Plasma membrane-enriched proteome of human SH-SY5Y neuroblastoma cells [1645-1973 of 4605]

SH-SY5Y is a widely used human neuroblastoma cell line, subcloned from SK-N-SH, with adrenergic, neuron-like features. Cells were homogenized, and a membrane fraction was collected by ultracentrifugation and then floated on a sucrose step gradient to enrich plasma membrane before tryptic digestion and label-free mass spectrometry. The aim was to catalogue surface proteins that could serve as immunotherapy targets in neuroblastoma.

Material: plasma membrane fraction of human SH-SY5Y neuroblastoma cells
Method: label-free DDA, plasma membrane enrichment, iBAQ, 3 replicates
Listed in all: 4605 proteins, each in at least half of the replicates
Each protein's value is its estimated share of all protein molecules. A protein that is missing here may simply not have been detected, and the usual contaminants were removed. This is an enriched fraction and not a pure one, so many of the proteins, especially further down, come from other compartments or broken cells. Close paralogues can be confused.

Rank	Gene	Share (ppm)	Detected in
1645	SNRNP200	51	3/3
1646	COPS6	51	3/3
1647	MRPL37	50	3/3
1648	GIPC1	50	3/3
1649	FAM171A2	50	3/3
1650	BRK1	50	3/3
1651	NPY	50	3/3
1652	SCARF2	50	3/3
1653	LMNB2	50	3/3
1654	GPR107	50	3/3
1655	SLC12A4	50	3/3
1656	CIAO2B	50	3/3
1657	LRRC8D	50	3/3
1658	GLUD1/GLUD2	50	3/3
1659	UBE2K	50	3/3
1660	AIMP2	50	3/3
1661	RAB12	50	3/3
1662	B4GALNT1	50	3/3
1663	SLC9A1	50	3/3
1664	TMEM127	50	3/3
1665	POMK	49	3/3
1666	DOLPP1	49	3/3
1667	COX7A2L	49	3/3
1668	DDX6	49	3/3
1669	STK26	49	3/3
1670	PTGES2	49	3/3
1671	ZFPL1	49	3/3
1672	MIX23	49	3/3
1673	AGPAT5	49	3/3
1674	SEC22A	49	3/3
1675	ATP5IF1	49	3/3
1676	KIF5C	48	3/3
1677	FKBP9	48	3/3
1678	ARCN1	48	3/3
1679	KIF21A	48	3/3
1680	MRPL4	48	3/3
1681	GTPBP4	48	3/3
1682	MT-ND4	48	3/3
1683	ABCF2	48	3/3
1684	UQCC2	48	3/3
1685	RSL1D1	48	3/3
1686	TUBB6	48	3/3
1687	DTNA	48	3/3
1688	IRS2	48	3/3
1689	XPO5	48	3/3
1690	NDUFA7	48	3/3
1691	SLC6A15	48	3/3
1692	KDSR	48	3/3
1693	TMEM70	47	3/3
1694	TXNRD1	47	3/3
1695	SYVN1	47	3/3
1696	TMEM41A	47	3/3
1697	YIPF5	47	2/3
1698	SNRNP70	47	2/3
1699	PDE3A	47	3/3
1700	RAB29	47	3/3
1701	TARDBP	47	3/3
1702	PSMD4	47	3/3
1703	NDUFA2	47	3/3
1704	LONP1	47	3/3
1705	GET3	47	3/3
1706	DDX1	47	3/3
1707	ARPC1A	47	3/3
1708	ABCF1	47	3/3
1709	C1orf21	47	3/3
1710	TPST1	47	3/3
1711	PLGRKT	47	3/3
1712	UCHL5	46	3/3
1713	TDRKH	46	3/3
1714	USO1	46	3/3
1715	ATP8A1	46	3/3
1716	HNRNPAB	46	2/3
1717	KXD1	46	3/3
1718	SPPL2A	46	3/3
1719	AP1S1	46	3/3
1720	DYNC1LI2	46	3/3
1721	ANKRD46	46	3/3
1722	P4HA2	46	3/3
1723	EHD1	46	3/3
1724	CAPN2	46	3/3
1725	PRMT1	46	3/3
1726	G3BP2	46	3/3
1727	AHNAK	46	3/3
1728	CAT	45	3/3
1729	CAPN5	45	3/3
1730	PPM1L	45	3/3
1731	NIPA1	45	3/3
1732	LPGAT1	45	3/3
1733	TMEM115	45	3/3
1734	GOLGB1	45	3/3
1735	TIMM44	45	3/3
1736	TMEM126A	45	3/3
1737	RFC2	45	3/3
1738	DYNC1LI1	45	3/3
1739	APOOL	45	3/3
1740	TMEM181	45	3/3
1741	FUNDC2	45	3/3
1742	MFN2	45	3/3
1743	MFN1	45	3/3
1744	SRSF10	45	2/3
1745	GPRIN1	45	3/3
1746	RRAGA	45	3/3
1747	PIN1	45	3/3
1748	TM7SF3	45	3/3
1749	AARS1	45	3/3
1750	CD99L2	45	3/3
1751	PEA15	45	3/3
1752	VPS37B	44	3/3
1753	OS9	44	3/3
1754	SLC30A6	44	3/3
1755	NRSN2	44	3/3
1756	YIF1A	44	2/3
1757	ORAI2	44	3/3
1758	STK11IP	44	3/3
1759	SMC1A	44	3/3
1760	PLIN3	44	3/3
1761	PSEN2	44	3/3
1762	LEMD2	44	3/3
1763	PMVK	44	3/3
1764	CYFIP1	44	3/3
1765	FTSJ3	44	3/3
1766	BRIX1	44	3/3
1767	REEP4	44	3/3
1768	DYNLT1	43	3/3
1769	U2AF1	43	3/3
1770	G3BP1	43	3/3
1771	MRTO4	43	2/3
1772	SF3B5	43	3/3
1773	RAB39A	43	3/3
1774	HNRNPH3	43	3/3
1775	PAFAH1B3	43	3/3
1776	DKC1	43	3/3
1777	DOCK7	43	3/3
1778	TBC1D20	43	3/3
1779	DAGLB	43	3/3
1780	TOR1A	43	3/3
1781	CTDSP1	43	3/3
1782	DDX17	43	3/3
1783	ABRACL	43	3/3
1784	SLC25A32	43	3/3
1785	OGFOD3	43	3/3
1786	CRABP2	43	3/3
1787	LYPLA1	43	3/3
1788	DCTN1	43	3/3
1789	NCKAP1	43	3/3
1790	NDC1	43	3/3
1791	PRKAR2A	43	3/3
1792	TRIP13	43	3/3
1793	TOR1AIP1	43	3/3
1794	HAX1	42	3/3
1795	MYO6	42	3/3
1796	F2R	42	3/3
1797	COX15	42	3/3
1798	LIMD2	42	3/3
1799	NUP155	42	3/3
1800	TIMM17B	42	3/3
1801	SELENOI	42	3/3
1802	TMEM35A	42	3/3
1803	NSUN2	42	3/3
1804	RBM39	42	3/3
1805	SLC2A13	42	3/3
1806	ANK2	42	3/3
1807	RHOBTB3	42	3/3
1808	MCU	42	3/3
1809	EFNB2	42	3/3
1810	TWF2	42	3/3
1811	HNRNPF	42	3/3
1812	NAGA	41	3/3
1813	PFKL	41	3/3
1814	DDX18	41	3/3
1815	MRPL41	41	3/3
1816	HNRNPUL2	41	3/3
1817	SH3GL1	41	3/3
1818	CEP44	41	3/3
1819	YARS1	41	3/3
1820	ARHGEF2	41	3/3
1821	TARS1	41	3/3
1822	TPD52	41	3/3
1823	QARS1	41	3/3
1824	SMC3	41	3/3
1825	SF3B2	41	3/3
1826	VARS1	41	3/3
1827	INSR	41	3/3
1828	COPG2	40	3/3
1829	PCYOX1L	40	3/3
1830	DNAJC3	40	3/3
1831	ADCY6	40	3/3
1832	CLN3	40	3/3
1833	ZYX	40	3/3
1834	ISOC1	40	3/3
1835	RPA1	40	3/3
1836	ADAM9	40	3/3
1837	MOB4	40	3/3
1838	NHERF1	40	3/3
1839	SNX4	40	3/3
1840	EIF4G1	40	3/3
1841	MBOAT7	40	3/3
1842	SLC25A15	40	3/3
1843	UBAP2L	40	3/3
1844	CNBP	39	3/3
1845	ERGIC2	39	3/3
1846	RAE1	39	3/3
1847	EIF2B1	39	3/3
1848	BTF3L4	39	3/3
1849	ATP11B	39	3/3
1850	BORCS5	39	3/3
1851	CORO1B	39	3/3
1852	LLPH	39	2/3
1853	LSM8	39	3/3
1854	CAPRIN1	39	3/3
1855	ATAD3B	39	3/3
1856	HAT1	39	3/3
1857	APLP2	39	3/3
1858	PDCD5	39	3/3
1859	P3H3	39	3/3
1860	SLC30A5	39	3/3
1861	SCRN1	39	3/3
1862	POLR2L	39	3/3
1863	DEK	39	3/3
1864	CCDC51	38	3/3
1865	TSPAN9	38	3/3
1866	VCL	38	3/3
1867	TM2D3	38	3/3
1868	ATP13A3	38	3/3
1869	EMILIN1	38	3/3
1870	GRN	38	3/3
1871	UMPS	38	3/3
1872	FAM171A1	38	3/3
1873	PTGER2	38	3/3
1874	FADS1	38	3/3
1875	USP14	38	3/3
1876	CAD	38	3/3
1877	MRPL53	38	3/3
1878	CTTN	38	3/3
1879	RO60	38	3/3
1880	NDUFS4	37	3/3
1881	ITPA	37	3/3
1882	RETREG2	37	3/3
1883	GM2A	37	3/3
1884	CLN5	37	3/3
1885	SLC4A2	37	3/3
1886	ARL2	37	3/3
1887	BAG6	37	3/3
1888	CRKL	37	3/3
1889	DLST	37	3/3
1890	PHF6	37	3/3
1891	SMIM13	37	3/3
1892	PAFAH1B2	37	3/3
1893	ETF1	37	3/3
1894	MYCBP	37	3/3
1895	NOTCH3	36	3/3
1896	ALDH18A1	36	3/3
1897	MT-CO1	36	3/3
1898	TRAM1	36	3/3
1899	VPS26A	36	3/3
1900	HSBP1	36	3/3
1901	SLC49A4	36	3/3
1902	SMIM8	36	3/3
1903	KLC2	36	3/3
1904	EFNB3	36	3/3
1905	EIF4E	36	3/3
1906	ENY2	36	3/3
1907	CDKAL1	36	3/3
1908	SPRY2	36	3/3
1909	PRKACB	35	3/3
1910	CPOX	35	3/3
1911	CUTA	35	3/3
1912	SUMO1	35	3/3
1913	ALDH9A1	35	3/3
1914	AP3S1	35	3/3
1915	RAB6B	35	3/3
1916	FCGRT	35	3/3
1917	ERLEC1	35	3/3
1918	SNX6	35	3/3
1919	PIGX	35	3/3
1920	GMFB	35	3/3
1921	DCUN1D3	35	3/3
1922	SARM1	35	3/3
1923	ALK	35	3/3
1924	MARVELD1	35	3/3
1925	SPRED2	35	3/3
1926	SRPK1	35	3/3
1927	ACE	35	3/3
1928	TXNL1	35	3/3
1929	JSRP1	35	3/3
1930	PPIF	35	3/3
1931	GNL3	35	3/3
1932	SPG21	34	3/3
1933	ELAPOR2	34	3/3
1934	AP3M1	34	3/3
1935	EFR3B	34	3/3
1936	TMEM168	34	3/3
1937	MRPL23	34	3/3
1938	UBL5	34	2/3
1939	ACAA2	34	3/3
1940	STX1A	34	3/3
1941	NDUFAB1	34	3/3
1942	NSFL1C	34	3/3
1943	ALG1	34	3/3
1944	MPV17	34	3/3
1945	LMBR1	34	3/3
1946	CAMLG	34	3/3
1947	ADAR	34	3/3
1948	CDK2	34	3/3
1949	CST3	34	3/3
1950	DHX30	34	3/3
1951	ARL10	33	3/3
1952	BST2	33	3/3
1953	TIMM29	33	3/3
1954	GSTO1	33	3/3
1955	TFAM	33	3/3
1956	UBTF	33	3/3
1957	STX18	33	3/3
1958	SRP72	33	3/3
1959	STBD1	33	3/3
1960	SLC27A3	33	3/3
1961	MRPL44	33	3/3
1962	ATG9A	33	3/3
1963	SRP68	33	3/3
1964	ARHGEF7	33	3/3
1965	TJP1	33	3/3
1966	PPP3CA	33	3/3
1967	MFSD5	33	3/3
1968	UBE2J2	33	3/3
1969	DENR	33	3/3
1970	SNRPA1	33	3/3
1971	FKBP3	33	3/3
1972	POLR2E	33	3/3
1973	EZR	33	3/3